## Proteins co-purifying with YFP-tagged wild-type 1POK versus YFP alone in budding yeast

Budding yeast strains stably expressed a dihedral homo-oligomeric protein (PDB structure 1POK) fused to the yellow fluorescent protein YFP, or YFP by itself. The tag was captured from cell lysates on affinity beads, and the co-purifying yeast proteins were identified by shotgun mass spectrometry. Comparing the fusion with YFP alone shows which proteins the 1POK moiety brings down beyond what the tag and beads retain.

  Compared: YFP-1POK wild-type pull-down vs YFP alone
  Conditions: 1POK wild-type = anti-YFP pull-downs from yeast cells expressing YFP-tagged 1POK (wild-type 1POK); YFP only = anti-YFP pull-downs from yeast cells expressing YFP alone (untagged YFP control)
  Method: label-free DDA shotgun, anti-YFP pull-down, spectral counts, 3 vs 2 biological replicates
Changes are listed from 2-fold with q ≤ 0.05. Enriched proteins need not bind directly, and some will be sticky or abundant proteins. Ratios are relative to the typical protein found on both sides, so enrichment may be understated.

Of 2006 proteins compared, 9 were enriched.

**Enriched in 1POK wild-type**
  Fatty acid synthase subunit alpha (FAS2)	22-fold, q=0.03
  Heat shock protein SSA1 (SSA1)	5.4-fold, q=0.01

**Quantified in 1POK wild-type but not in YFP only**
  Trehalose synthase complex regulatory subunit TSL1 (TSL1)	3/3 replicates
  Enolase 2 (ENO2)	3/3 replicates
  Alpha,alpha-trehalose-phosphate synthase [UDP-forming] 56 kDa subunit (TPS1)	3/3 replicates
  NAD-dependent histone deacetylase SIR2 (SIR2)	3/3 replicates
  Clathrin heavy chain (CHC1)	3/3 replicates
  Trehalose synthase complex regulatory subunit TPS3 (TPS3)	3/3 replicates
  Proteasome subunit alpha type-5 (PUP2)	3/3 replicates

The cytosolic Hsp70 chaperone SSA1 is enriched with the fusion, as are three subunits of the trehalose-6-phosphate synthase complex (TPS1, TPS3, TSL1). Large, abundant assemblies such as fatty acid synthase and clathrin are frequent background in bead pull-downs, so their enrichment may reflect extra nonspecific carry-over with a larger bait rather than a specific contact.